Mus musculus Ehd2 (EH domain-containing protein 2) (entries 1 to 170 of 341)

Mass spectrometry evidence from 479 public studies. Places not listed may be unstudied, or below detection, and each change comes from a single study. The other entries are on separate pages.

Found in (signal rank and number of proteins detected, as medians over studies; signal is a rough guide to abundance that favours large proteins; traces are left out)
- subcutaneous adipose tissue — rank 18 of 6200 (2 studies, 5 to 32)
- skeletal muscle endothelial cells — rank 8 of 810 (1 study)
- gonadal white adipocytes — rank 27 of 7600 (1 study)
- epididymal white adipose tissue — rank 23 of 4800 (5 studies, 13 to 32)
- visceral adipose tissue — rank 26 of 6300 (2 studies, 12 to 41)
- gonadal adipose tissue — rank 38 of 6400 (1 study)
- heart endothelial cells — rank 14 of 820 (1 study)
- nucleus pulposus — rank 33 of 4300 (1 study)
- subcutaneous white adipose tissue — rank 51 of 6100 (3 studies, 38 to 52)
- adipose tissue — rank 55 of 6500 (1 study)
- thoracic aorta — rank 49 of 4400 (2 studies, 35 to 63)
- aortic root — rank 44 of 2400 (1 study)
- lung — rank 64 of 5000 (22 studies, middle half 42 to 100)
- bEnd.3 cells — rank 69 of 5300 (2 studies, 33 to 100)
- gonadal white adipose tissue — rank 40 of 1000 (1 study)
- aorta — rank 74 of 2800 (6 studies, 48 to 140)
- lung endothelial cells — rank 48 of 900 (1 study)
- aortic arch — rank 68 of 1700 (3 studies, 40 to 75)
- cardiac endothelial cells — rank 100 of 2100 (1 study)
- brown adipose tissue — rank 140 of 3800 (12 studies, middle half 77 to 170)
- glomerular endothelial cells — rank 140 of 4000 (1 study)
- peripheral nerve — rank 130 of 2900 (1 study)
- diaphragm — rank 190 of 6100 (1 study)
- superior mesenteric artery — rank 120 of 2400 (1 study)
- carotid artery — rank 44 of 300 (1 study)
- intestinal smooth muscle — rank 83 of 960 (1 study)
- sciatic nerve — rank 200 of 5500 (6 studies, 120 to 360)
- glomeruli — rank 270 of 9700 (1 study)
- kidney glomerulus — rank 260 of 8800 (1 study)
- paw skin — rank 240 of 6900 (2 studies, 200 to 280)
- muscle-tendon junction — rank 180 of 3400 (1 study)
- small mesenteric artery — rank 110 of 1100 (1 study)
- pericytes — rank 230 of 5000 (1 study)
- stomach — rank 300 of 7700 (3 studies, 280 to 470)
- tendon — rank 190 of 3000 (2 studies, 100 to 270)
- colon — rank 200 of 3300 (12 studies, middle half 180 to 240)
- cecum — rank 230 of 4200 (1 study)
- ear dermis — rank 160 of 2000 (1 study)
- forepaw — rank 220 of 3500 (1 study)
- middle cerebral artery — rank 120 of 1100 (1 study)
- distal colon — rank 300 of 6000 (1 study)
- muscle — rank 230 of 3500 (3 studies, 190 to 230)
- right atrium — rank 290 of 5500 (2 studies, 240 to 340)
- left atrium — rank 280 of 5300 (2 studies, 230 to 340)
- alveolar type 2 cells — rank 280 of 3700 (1 study)
- large intestine — rank 400 of 7300 (1 study)
- left ventricle — rank 320 of 4700 (6 studies, 190 to 410)
- back skin dermis — rank 210 of 1900 (1 study)
- proximal colon — rank 370 of 5900 (1 study)
- back skin — rank 290 of 3600 (1 study)
- right ventricle — rank 340 of 4800 (4 studies, 280 to 410)
- cardiomyocytes — rank 200 of 1600 (4 studies, 100 to 320)
- colon (Mus musculus with Citrobacter rodentium) — rank 340 of 4700 (1 study)
- heart infarct border zone — rank 270 of 2900 (1 study)
- lung tumor — rank 370 of 5000 (2 studies, 75 to 660)
- lymph node fibroblastic reticular cells — rank 270 of 2800 (1 study)
- forebrain — rank 470 of 7600 (1 study)
- heart left ventricle — rank 270 of 2500 (8 studies, middle half 250 to 300)
- skin — rank 280 of 2600 (4 studies, 250 to 380)
- circle of Willis — rank 350 of 4000 (1 study)
- heart — rank 330 of 3300 (40 studies, middle half 230 to 400)
- soleus muscle — rank 350 of 3500 (8 studies, middle half 330 to 370)
- dorsal root ganglion — rank 530 of 7900 (3 studies, 440 to 1100)
- calvarial osteoblasts — rank 440 of 4800 (1 study)
- mammary xenograft tumor (Homo sapiens with Mus musculus) — rank 570 of 8100 (1 study)
- skin fibroblasts — rank 480 of 5400 (1 study)
- triceps brachii muscle — rank 290 of 2000 (1 study)
- flexor digitorum brevis muscle — rank 270 of 1700 (1 study)
- skeletal muscle — rank 380 of 3200 (17 studies, middle half 270 to 470)
- extensor digitorum longus muscle — rank 400 of 3400 (2 studies, 370 to 420)
- gastric epithelial cells — rank 470 of 4400 (1 study)
- gastrocnemius muscle — rank 410 of 3100 (6 studies, 320 to 480)
- lung adenocarcinoma cells — rank 550 of 5500 (1 study)
- sublingual gland — rank 460 of 3900 (1 study)
- bronchoalveolar lavage fluid — rank 280 of 1400 (2 studies, 93 to 480)
- brain endothelial cells — rank 440 of 3100 (7 studies, 170 to 950)
- trachea — rank 290 of 1300 (1 study)
- fibroblasts — rank 640 of 6400 (2 studies, 270 to 1000)
- submandibular gland — rank 520 of 3900 (1 study)
- jejunum — rank 570 of 4500 (4 studies, 460 to 1200)
- lung fibroblasts — rank 710 of 7100 (1 study)
- NIH-3T3 cells — rank 600 of 4900 (7 studies, 180 to 1900)
- TtT/GF cells — rank 380 of 2000 (1 study)
- embryonic fibroblasts — rank 630 of 5300 (24 studies, middle half 480 to 870)
- prostate — rank 490 of 3100 (2 studies, 420 to 560)
- Y1 cells — rank 520 of 3400 (1 study)
- quadriceps muscle — rank 500 of 3100 (3 studies, 140 to 510)
- CLU177 cells — rank 580 of 4100 (1 study)
- tibialis anterior muscle — rank 400 of 1900 (4 studies, 340 to 430)
- skeletal muscle fibers — rank 380 of 1700 (2 studies, 240 to 520)
- glomerulus — rank 630 of 4200 (5 studies, 460 to 2700)
- ovary — rank 860 of 6900 (2 studies, 600 to 1100)
- intestine — rank 900 of 7600 (3 studies, 550 to 1500)
- pancreatic cancer cells — rank 890 of 7100 (1 study)
- mesangial cells — rank 630 of 3500 (1 study)
- tenocytes — rank 860 of 6200 (1 study)
- cerebral microvessels — rank 520 of 2300 (1 study)
- seminal vesicle — rank 260 of 560 (1 study)
- ileum — rank 450 of 1600 (3 studies, 380 to 490)
- synovial fluid — rank 500 of 2000 (1 study)
- 3T3-L1 adipocytes — rank 630 of 3000 (1 study)
- intestinal villus — rank 380 of 1000 (1 study)
- cortical astrocytes — rank 960 of 6500 (1 study)
- intestinal crypts — rank 740 of 3800 (2 studies, 600 to 870)
- cornea (Mus musculus with Homo sapiens) — rank 350 of 830 (1 study)
- muscle stem cells — rank 920 of 5900 (2 studies, 74 to 1800)
- ileum (Mus musculus with Schistosoma mansoni) — rank 400 of 1100 (1 study)
- cornea — rank 390 of 1000 (2 studies, 360 to 430)
- thymus — rank 1100 of 7900 (2 studies, 860 to 1300)
- rectus femoris muscle — rank 640 of 2700 (1 study)
- C2C12 cells — rank 980 of 6100 (2 studies, 610 to 1300)
- pancreas — rank 1100 of 7000 (3 studies, 590 to 1300)
- spleen — rank 1100 of 7500 (9 studies, middle half 940 to 1600)
- spinal cord neural stem cells — rank 980 of 5400 (1 study)
- periodontal ligament — rank 300 of 500 (1 study)
- pulmonary artery smooth muscle cells — rank 690 of 2200 (1 study)
- MPC3 cells — rank 740 of 2500 (1 study)
- kidney (Mus musculus with Mouse kidney parvovirus) — rank 680 of 2100 (1 study)
- KP-1 cells — rank 910 of 3600 (1 study)
- MEF cells — rank 1100 of 5100 (1 study)
- intestinal crypt (Paneth cell-enriched) — rank 500 of 1000 (1 study)
- E0771 cells — rank 1200 of 6000 (1 study)
- granulosa cells — rank 930 of 3200 (1 study)
- bone marrow — rank 1400 of 7600 (2 studies, 1400 to 1500)
- small intestine — rank 1300 of 6000 (2 studies, 860 to 1700)
- C2C12 myotubes — rank 1000 of 3700 (4 studies, 720 to 1300)
- muscle satellite cells — rank 870 of 2700 (1 study)
- cecal submucosal edema — rank 830 of 2100 (1 study)
- cardiac outflow tract — rank 1400 of 6200 (1 study)
- sperm — rank 1300 of 4600 (2 studies, 790 to 1700)
- lung neutrophils — rank 1200 of 3800 (1 study)
- type II pneumocytes — rank 760 of 1600 (1 study)
- neuroblastoma tumor — rank 1700 of 8200 (2 studies, 1000 to 2500)
- CT26 cells — rank 910 of 2100 (1 study)
- KPK cells — rank 1200 of 3700 (1 study)
- colon epithelium (Mus musculus with Citrobacter rodentium) — rank 1600 of 6300 (1 study)
- pancreatic islets — rank 1700 of 7200 (4 studies, 980 to 3200)
- nucleus accumbens — rank 1500 of 5400 (1 study)
- liver-recruited macrophages — rank 1400 of 4600 (1 study)
- small cell lung cancer cells — rank 1600 of 5700 (1 study)
- blood plasma — rank 750 of 1300 (2 studies, 650 to 850)
- B16-F10 cells — rank 1900 of 7400 (1 study)
- kidney — rank 1600 of 5200 (24 studies, middle half 1300 to 1900)
- ML-1 cells — rank 1900 of 7000 (1 study)
- Pfa1 cells — rank 1500 of 4100 (1 study)
- lung tumor-derived cells — rank 1000 of 1800 (1 study)
- podocytes — rank 1700 of 5500 (2 studies, 420 to 3100)
- kidney medullary cells — rank 1600 of 4200 (1 study)
- testis — rank 1900 of 5500 (8 studies, middle half 1700 to 2000)
- hepatoma cells — rank 2500 of 8600 (1 study)
- Pfa1 embryonic fibroblasts — rank 1500 of 2800 (1 study)
- colon epithelial cells — rank 1900 of 4700 (5 studies, 540 to 3000)
- LLC cells — rank 2100 of 5500 (1 study)
- kidney tubules — rank 2300 of 6100 (2 studies, 2000 to 2600)
- forearm bone — rank 2400 of 6400 (1 study)
- iKras PDAC cells — rank 2200 of 5100 (1 study)
- GT1-7 cells — rank 1900 of 3700 (1 study)
- cerebrospinal fluid — rank 1700 of 2800 (1 study)
- posterior presomitic mesoderm — rank 2800 of 7400 (1 study)
- midbrain — rank 2300 of 5100 (1 study)
- hypothalamus — rank 2800 of 6600 (2 studies, 2700 to 3000)
- pancreatic cancer organoids — rank 2600 of 5100 (1 study)
- liver — rank 2900 of 5800 (34 studies, middle half 2400 to 3600)
- spermatogonia — rank 3200 of 7300 (1 study)
- primary myoblasts — rank 2700 of 5000 (2 studies, 2000 to 3500)
- intestinal epithelial cells — rank 3300 of 7300 (1 study)
- microglia — rank 3200 of 6100 (6 studies, 800 to 4400)
- prefrontal cortex — rank 3200 of 6200 (1 study)
- hippocampus — rank 3400 of 6700 (10 studies, middle half 2100 to 3900)
- cerebellum — rank 3300 of 6300 (4 studies, 1500 to 4100)